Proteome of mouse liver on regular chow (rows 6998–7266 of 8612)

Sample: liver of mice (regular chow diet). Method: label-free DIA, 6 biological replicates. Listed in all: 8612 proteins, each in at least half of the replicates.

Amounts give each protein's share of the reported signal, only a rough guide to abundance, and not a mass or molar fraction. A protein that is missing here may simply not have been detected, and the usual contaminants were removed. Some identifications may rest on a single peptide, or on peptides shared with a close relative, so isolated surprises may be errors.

Polycystin-2 (Pkd2): 1.5 ppm; F-box/WD repeat-containing protein 5 (Fbxw5): 1.5 ppm; Protein fem-1 homolog B (Fem1b): 1.5 ppm; Intraflagellar transport protein 27 homolog (Ift27): 1.5 ppm; Myocyte-specific enhancer factor 2D (Mef2d): 1.5 ppm; GTPase IMAP family member 1 (Gimap1): 1.5 ppm; Non-structural maintenance of chromosomes element 1 homolog (Nsmce1): 1.5 ppm; Leukocyte immunoglobulin-like receptor, subfamily A (with TM domain), member 5 (Lilra5): 1.5 ppm, seen in 5 of 6; Thymidylate synthase (Tyms): 1.5 ppm; Protein EVI2B (Evi2b): 1.5 ppm; Phospholipid phosphatase 2 (Plpp2): 1.5 ppm; OX-2 membrane glycoprotein (Cd200): 1.5 ppm; Mediator of RNA polymerase II transcription subunit 18 (Med18): 1.5 ppm, seen in 5 of 6; Tetraspanin-4 (Tspan4): 1.5 ppm; L-amino-acid oxidase (Il4i1): 1.5 ppm; Zinc finger protein with KRAB and SCAN domains 3 (Zkscan3): 1.5 ppm; E3 ubiquitin-protein ligase TRIM7 (Trim7): 1.5 ppm, seen in 5 of 6; BTB/POZ domain-containing protein KCTD3 (Kctd3): 1.5 ppm, seen in 5 of 6; MAD2L1-binding protein (Mad2l1bp): 1.5 ppm; Ketimine reductase mu-crystallin (Crym): 1.5 ppm; Transcriptional adaptor 2B (Tada2b): 1.5 ppm; Disabled homolog 2-interacting protein (Dab2ip): 1.5 ppm; Probable ATP-dependent RNA helicase DDX49 (Ddx49): 1.5 ppm; Parathyroid hormone/parathyroid hormone-related peptide receptor (Pth1r): 1.5 ppm.
Telomeric repeat-binding factor 2 (Terf2): 1.4 ppm; Bromodomain-containing protein 1 (Brd1): 1.4 ppm; Asparagine synthetase domain-containing protein 1 (Asnsd1): 1.4 ppm; AN1-type zinc finger protein 3 (Zfand3): 1.4 ppm; Calcium/manganese antiporter SLC30A10 (Slc30a10): 1.4 ppm; Ubiquitin carboxyl-terminal hydrolase isozyme L1 (Uchl1): 1.4 ppm; Tetratricopeptide repeat protein 5 (Ttc5): 1.4 ppm; SAGA-associated factor 29 (Sgf29): 1.4 ppm; FYVE, RhoGEF and PH domain-containing protein 5 (Fgd5): 1.4 ppm; WD repeat-containing protein 53 (Wdr53): 1.4 ppm, seen in 5 of 6; Serum response factor-binding protein 1 (Srfbp1): 1.4 ppm; Serine/threonine-protein phosphatase 4 regulatory subunit 3B (Ppp4r3b): 1.4 ppm; FAST kinase domain-containing protein 1, mitochondrial (Fastkd1): 1.4 ppm; DnaJ homolog subfamily C member 17 (Dnajc17): 1.4 ppm; AF4/FMR2 family member 4 (Aff4): 1.4 ppm; Serine/threonine-protein kinase tousled-like 1 (Tlk1): 1.4 ppm; Nucleotide-binding oligomerization domain-containing protein 1 (Nod1): 1.4 ppm; TBC1 domain family member 14 (Tbc1d14): 1.4 ppm, seen in 4 of 6; Beta-1,4-galactosyltransferase 5 (B4galt5): 1.4 ppm; Transmembrane and coiled-coil domain-containing protein 6 (Tmco6): 1.4 ppm; Peripherin (Prph): 1.4 ppm, seen in 5 of 6; Rho GTPase-activating protein 25 (Arhgap25): 1.4 ppm; Guided entry of tail-anchored proteins factor 1 (Get1): 1.4 ppm; NADPH-dependent diflavin oxidoreductase 1 (Ndor1): 1.4 ppm.
Angiopoietin-like protein 8 (Angptl8): 1.4 ppm, seen in 3 of 6; E3 ubiquitin-protein ligase RNF139 (Rnf139): 1.4 ppm; DNA repair endonuclease XPF (Ercc4): 1.4 ppm; Tyrosine-protein kinase Fgr (Fgr): 1.4 ppm; Splicing factor Cactin (Cactin): 1.4 ppm; BLOC-3 complex member HPS1 (Hps1): 1.4 ppm; Protein arginine N-methyltransferase 6 (Prmt6): 1.4 ppm; Nesprin-3 (Syne3): 1.4 ppm; SWI/SNF-related matrix-associated actin-dependent regulator of chromatin subfamily A containing DEAD/H box 1 (Smarcad1): 1.4 ppm; Engulfment and cell motility protein 2 (Elmo2): 1.4 ppm; Immunoglobulin heavy variable 14-2 (Ighv14-2): 1.4 ppm; Beta-klotho (Klb): 1.4 ppm; Adipose-secreted signaling protein (Adissp): 1.4 ppm; Large ribosomal subunit protein uL30m (Mrpl30): 1.4 ppm; RCC1 and BTB domain-containing protein 1 (Rcbtb1): 1.4 ppm; BLOC-1-related complex subunit 7 (Borcs7): 1.4 ppm; PDZ and LIM domain protein 4 (Pdlim4): 1.4 ppm; E1A-binding protein p400 (Ep400): 1.4 ppm; KH homology domain-containing protein 4 (Khdc4): 1.4 ppm; Tetraspanin-33 (Tspan33): 1.4 ppm; Microprocessor complex subunit DGCR8 (Dgcr8): 1.4 ppm; Cathelicidin antimicrobial peptide (Camp): 1.4 ppm, seen in 4 of 6; Phosphatidate phosphatase LPIN3 (Lpin3): 1.4 ppm; Ribonuclease P protein subunit p20 (Pop7): 1.4 ppm.
PIN2/TERF1-interacting telomerase inhibitor 1 (Pinx1): 1.4 ppm, seen in 5 of 6; E3 SUMO-protein ligase PIAS2 (Pias2): 1.4 ppm; Bromodomain adjacent to zinc finger domain protein 2A (Baz2a): 1.4 ppm; Rho GTPase-activating protein 31 (Arhgap31): 1.4 ppm; Reelin (Reln): 1.4 ppm; Secretory carrier-associated membrane protein 2 (Scamp2): 1.4 ppm; Platelet glycoprotein IX (Gp9): 1.4 ppm; Transcription factor E2F4 (E2f4): 1.4 ppm; Tyrosine-protein kinase Tec (Tec): 1.4 ppm; Mediator of RNA polymerase II transcription subunit 20 (Med20): 1.4 ppm; Protein phosphatase Slingshot homolog 2 (Ssh2): 1.4 ppm; Ras-related protein Rab-30 (Rab30): 1.4 ppm; Protein FAM193A (Fam193a): 1.4 ppm, seen in 5 of 6; Pyridine nucleotide-disulfide oxidoreductase domain-containing protein 1 (Pyroxd1): 1.4 ppm, seen in 5 of 6; Annexin A9 (Anxa9): 1.4 ppm, seen in 5 of 6; Prolyl 3-hydroxylase 1 (P3h1): 1.4 ppm; Zinc finger protein 787 (Znf787): 1.4 ppm; Importin-13 (Ipo13): 1.4 ppm; Receptor-interacting serine/threonine-protein kinase 2 (Ripk2): 1.4 ppm; Receptor-type tyrosine-protein phosphatase epsilon (Ptpre): 1.4 ppm; Ubiquitin carboxyl-terminal hydrolase 30 (Usp30): 1.4 ppm; Estrogen receptor (Esr1): 1.4 ppm, seen in 4 of 6; Uveal autoantigen with coiled-coil domains and ankyrin repeats (Uaca): 1.4 ppm; Rap guanine nucleotide exchange factor (GEF) 6 (Rapgef6): 1.4 ppm.
Motile sperm domain-containing protein 1 (Mospd1): 1.4 ppm, seen in 4 of 6; Calpain-15 (Capn15): 1.4 ppm; Pleckstrin homology domain-containing family A member 8 (Plekha8): 1.4 ppm; Protein Wiz (Wiz): 1.4 ppm; Pleckstrin homology domain-containing family M member 2 (Plekhm2): 1.4 ppm; Cysteine-rich and transmembrane domain-containing protein 1 (Cystm1): 1.4 ppm; Inositol polyphosphate multikinase (Ipmk): 1.4 ppm; Apoptosis-resistant E3 ubiquitin protein ligase 1 (Arel1): 1.4 ppm; Calcium/calmodulin-dependent protein kinase kinase 2 (Camkk2): 1.4 ppm; CTTNBP2 N-terminal-like protein (Cttnbp2nl): 1.4 ppm; Transmembrane protein 161B (Tmem161b): 1.4 ppm; MOB kinase activator 3C (Mob3c): 1.4 ppm, seen in 5 of 6; Receptor-type tyrosine-protein phosphatase mu (Ptprm): 1.4 ppm; Solute carrier family 25 member 47 (Slc25a47): 1.4 ppm, seen in 5 of 6; Pre-B-cell leukemia transcription factor-interacting protein 1 (Pbxip1): 1.4 ppm; Vacuolar protein sorting-associated protein 72 homolog (Vps72): 1.4 ppm, seen in 3 of 6; Histone-lysine N-methyltransferase EHMT1 (Ehmt1): 1.4 ppm; Probable E3 ubiquitin-protein ligase DTX2 (Dtx2): 1.4 ppm; MBT domain-containing protein 1 (Mbtd1): 1.4 ppm; Retinoblastoma-like protein 2 (Rbl2): 1.3 ppm; Beta/gamma crystallin domain-containing protein 3 (Crybg3): 1.3 ppm; H-2 class II histocompatibility antigen, E-Q beta chain (P20040): 1.3 ppm; PRELI domain-containing protein 1, mitochondrial (Prelid1): 1.3 ppm, seen in 5 of 6; Leukocyte receptor cluster member 9 (Leng9): 1.3 ppm.
Transcription factor Gibbin (Ahdc1): 1.3 ppm; Metallothionein-2 (Mt2): 1.3 ppm, seen in 5 of 6; Zinc finger protein 431 (Znf431): 1.3 ppm; Inositol-trisphosphate 3-kinase C (Itpkc): 1.3 ppm; Glucose-6-phosphate exchanger SLC37A2 (Slc37a2): 1.3 ppm; LIM domain-containing protein ajuba (Ajuba): 1.3 ppm; Granule associated Rac and RHOG effector 1 (Garre1): 1.3 ppm, seen in 5 of 6; Ras-related protein Rab-27B (Rab27b): 1.3 ppm; E3 ubiquitin-protein ligase RNF216 (Rnf216): 1.3 ppm; Ig lambda-3 chain C region (Iglc3): 1.3 ppm; Spermatogenesis-associated protein 13 (Spata13): 1.3 ppm; Hepatocyte nuclear factor 3-alpha (Foxa1): 1.3 ppm; Delta-1-pyrroline-5-carboxylate synthase (Aldh18a1): 1.3 ppm; Stonin-2 (Ston2): 1.3 ppm; Nuclear transcription factor Y subunit alpha (Nfya): 1.3 ppm; Tropomodulin-1 (Tmod1): 1.3 ppm; Probable helicase with zinc finger domain (Helz): 1.3 ppm; E3 ubiquitin-protein ligase CBL-C (Cblc): 1.3 ppm; BRCA1-A complex subunit Abraxas 1 (Abraxas1): 1.3 ppm; Myocyte-specific enhancer factor 2A (Mef2a): 1.3 ppm, seen in 3 of 6; Zinc phosphodiesterase ELAC protein 1 (Elac1): 1.3 ppm, seen in 5 of 6; Chromatin-remodeling ATPase INO80 (Ino80): 1.3 ppm; Ribosomal oxygenase 1 (Riox1): 1.3 ppm; WD repeat domain-containing protein 83 (Wdr83): 1.3 ppm.
DNA topoisomerase I, mitochondrial (Top1mt): 1.3 ppm; Protein N-terminal glutamine amidohydrolase (Ntaq1): 1.3 ppm; Lymphocyte antigen 86 (Ly86): 1.3 ppm; Uroplakin-3b (Upk3b): 1.3 ppm, seen in 5 of 6; AP1AR (Ap1ar): 1.3 ppm, seen in 5 of 6; Shieldin complex subunit 1 (Shld1): 1.3 ppm; AT-rich interactive domain-containing protein 2 (Arid2): 1.3 ppm; Uncharacterized protein KIAA0513 (Kiaa0513): 1.3 ppm; DNA-3-methyladenine glycosylase (Mpg): 1.3 ppm; Guanine nucleotide-binding protein G(i) subunit alpha-1 (Gnai1): 1.3 ppm; Palmitoyltransferase ZDHHC13 (Zdhhc13): 1.3 ppm; Transcriptional regulator Kaiso (Zbtb33): 1.3 ppm; Androgen-dependent TFPI-regulating protein (Adtrp): 1.3 ppm, seen in 5 of 6; Mitochondrial nucleoid-associated protein 1 (Mtnap1): 1.3 ppm; Docking protein 1 (Dok1): 1.3 ppm; Protein FAM135A (Fam135a): 1.3 ppm; Bifunctional heparan sulfate N-deacetylase/N-sulfotransferase 2 (Ndst2): 1.3 ppm; NAD(P) transhydrogenase, mitochondrial (Nnt): 1.3 ppm, seen in 4 of 6; Nucleolar MIF4G domain-containing protein 1 (Nom1): 1.3 ppm; EGF-containing fibulin-like extracellular matrix protein 2 (Efemp2): 1.3 ppm; Oxysterols receptor LXR-alpha (Nr1h3): 1.3 ppm; Adenylate cyclase type 6 (Adcy6): 1.3 ppm; Tumor protein p53-inducible nuclear protein 2 (Tp53inp2): 1.3 ppm, seen in 5 of 6; Protein LBH (Lbh): 1.3 ppm, seen in 5 of 6.
Septin-5 (Septin5): 1.3 ppm, seen in 5 of 6; GPI alpha-1,2-mannosyltransferase 3 (Pigb): 1.3 ppm; Multiple C2 and transmembrane domain-containing protein 2 (Mctp2): 1.3 ppm; Zinc finger protein 800 (Znf800): 1.3 ppm; Zinc finger protein 346 (Znf346): 1.3 ppm; Hemojuvelin (Hjv): 1.3 ppm; Lysosomal-trafficking regulator (Lyst): 1.3 ppm; Mediator of RNA polymerase II transcription subunit 6 (Med6): 1.3 ppm; Thrombomodulin (Thbd): 1.3 ppm; Transmembrane protein 183 (Tmem183): 1.3 ppm, seen in 5 of 6; ELL-associated factor 1 (Eaf1): 1.3 ppm; Gametogenetin-binding protein 2 (Ggnbp2): 1.3 ppm, seen in 5 of 6; Rieske domain-containing protein (Rfesd): 1.3 ppm; Deoxynucleotidyltransferase terminal-interacting protein 1 (Dnttip1): 1.3 ppm; G patch domain-containing protein 1 (Gpatch1): 1.3 ppm; AMP deaminase 3 (Ampd3): 1.3 ppm; Josephin-2 (Josd2): 1.3 ppm, seen in 5 of 6; Splicing factor ESS-2 homolog (Ess2): 1.3 ppm; DENN domain-containing protein 3 (Dennd3): 1.3 ppm; Tumor necrosis factor receptor superfamily member 16 (Ngfr): 1.3 ppm; Rap guanine nucleotide exchange factor 2 (Rapgef2): 1.3 ppm; Ubiquitin carboxyl-terminal hydrolase BAP1 (Bap1): 1.3 ppm; Mast/stem cell growth factor receptor Kit (Kit): 1.3 ppm; Inactive tyrosine-protein kinase 7 (Ptk7): 1.3 ppm.
Zinc finger protein 277 (Znf277): 1.3 ppm; Cytohesin-4 (Cyth4): 1.3 ppm; PHD finger protein 11 (Phf11): 1.3 ppm; Histone acetyltransferase KAT2B (Kat2b): 1.3 ppm; Protein SPT2 homolog (Spty2d1): 1.3 ppm; Mitoferrin-2 (Slc25a28): 1.3 ppm; Copine-8 (Cpne8): 1.3 ppm; Ear6 protein (Ear6): 1.3 ppm; 5'-deoxynucleotidase HDDC2 (Hddc2): 1.3 ppm; Tumor necrosis factor receptor superfamily member 1A (Tnfrsf1a): 1.3 ppm; Laminin subunit alpha-2 (Lama2): 1.3 ppm; Protein GUCD1 (Gucd1): 1.3 ppm; C-C motif chemokine 9 (Ccl9): 1.3 ppm, seen in 4 of 6; Uncharacterized protein C10orf143 homolog (Q9CX25): 1.3 ppm; DCN1-like protein 5 (Dcun1d5): 1.3 ppm; Beta-1,3-galactosyl-O-glycosyl-glycoprotein beta-1,6-N-acetylglucosaminyltransferase 4 (Gcnt4): 1.3 ppm; Ral guanine nucleotide dissociation stimulator-like 2 (Rgl2): 1.3 ppm; Sestrin-1 (Sesn1): 1.3 ppm; Neurexin-1 (Nrxn1): 1.3 ppm; Immunoglobulin kappa chain variable 9-124 (Igkv9-124): 1.3 ppm, seen in 5 of 6; Complement component C1q receptor (Cd93): 1.3 ppm; Nucleotide sugar transporter SLC35D2 (Slc35d2): 1.3 ppm; MAP kinase-activating death domain protein (Madd): 1.3 ppm; Pogo transposable element with ZNF domain (Pogz): 1.3 ppm.
Transcription initiation factor TFIID subunit 5 (Taf5): 1.3 ppm; Cyclin-dependent kinase 12 (Cdk12): 1.3 ppm; Nuclear receptor coactivator 3 (Ncoa3): 1.3 ppm; Nuclear exosome regulator NRDE2 (Nrde2): 1.3 ppm; GAS2-like protein 1 (Gas2l1): 1.3 ppm; Microtubule-associated protein 2 (Map2): 1.3 ppm; Structural maintenance of chromosomes protein 6 (Smc6): 1.2 ppm; Anaphase-promoting complex subunit 10 (Anapc10): 1.2 ppm; Microfibrillar-associated protein 2 (Mfap2): 1.2 ppm; Ribitol 5-phosphate transferase FKRP (Fkrp): 1.2 ppm, seen in 4 of 6; Nuclear receptor subfamily 1 group I member 3 (Nr1i3): 1.2 ppm; Carbohydrate sulfotransferase (Chst13): 1.2 ppm; FYN-binding protein 2 (Fyb2): 1.2 ppm; FUN14 domain-containing protein 1 (Fundc1): 1.2 ppm; Transcription intermediary factor 1-alpha (Trim24): 1.2 ppm; Phosphatidylinositol 3,4,5-trisphosphate-dependent Rac exchanger 1 protein (Prex1): 1.2 ppm; SLAM family member 5 (Cd84): 1.2 ppm; Rho GTPase-activating protein 24 (Arhgap24): 1.2 ppm; DNA-directed RNA polymerase III subunit RPC4 (Polr3d): 1.2 ppm; Metallophosphoesterase 1 (Mppe1): 1.2 ppm; RAB6-interacting golgin (Gorab): 1.2 ppm; NEDD4-binding protein 1 (N4bp1): 1.2 ppm; Zinc finger protein 384 (Zfp384): 1.2 ppm; TELO2-interacting protein 1 homolog (Tti1): 1.2 ppm.
Protein FAM76A (Fam76a): 1.2 ppm; Insulin-like growth factor-binding protein 3 (Igfbp3): 1.2 ppm, seen in 5 of 6; Mast cell protease-11 (Prss34): 1.2 ppm; E3 ubiquitin-protein ligase RNFT1 (Rnft1): 1.2 ppm; REST corepressor 3 (Rcor3): 1.2 ppm; D-aspartate oxidase (Ddo): 1.2 ppm; Protein phosphatase 1H (Ppm1h): 1.2 ppm; Tyrosine-protein kinase JAK2 (Jak2): 1.2 ppm; Thyroid transcription factor 1-associated protein 26 (Ccdc59): 1.2 ppm, seen in 5 of 6; Trimethylguanosine synthase (Tgs1): 1.2 ppm; Cyclic AMP-dependent transcription factor ATF-6 alpha (Atf6): 1.2 ppm; Bromodomain-containing protein 7 (Brd7): 1.2 ppm; Zinc finger protein 869 (Zfp869): 1.2 ppm; Protein N-lysine methyltransferase METTL21A (Mettl21A): 1.2 ppm; TGF-beta receptor type-2 (Tgfbr2): 1.2 ppm; Lysophospholipase D GDPD1 (Gdpd1): 1.2 ppm; Insulin-like growth factor 2 mRNA-binding protein 3 (Igf2bp3): 1.2 ppm; Uncharacterized protein KIAA1143 homolog (Q8K039): 1.2 ppm; Mitogen-activated protein kinase kinase kinase 11 (Map3k11): 1.2 ppm; DNA-directed RNA polymerase III subunit RPC8 (Polr3h): 1.2 ppm; Tetraspanin-14 (Tspan14): 1.2 ppm; Mitochondrial glycine transporter (Slc25a38): 1.2 ppm; Non-structural maintenance of chromosomes element 4 (Nsmce4a): 1.2 ppm; Dual specificity protein phosphatase 6 (Dusp6): 1.2 ppm.
N-acetylglucosaminyl-phosphatidylinositol de-N-acetylase (Pigl): 1.2 ppm; CD81 antigen (Cd81): 1.2 ppm; Zinc finger MYM-type protein 2 (Zmym2): 1.2 ppm; E3 ubiquitin-protein ligase pellino homolog 1 (Peli1): 1.2 ppm; GSK3B-interacting protein (Gskip): 1.2 ppm, seen in 5 of 6.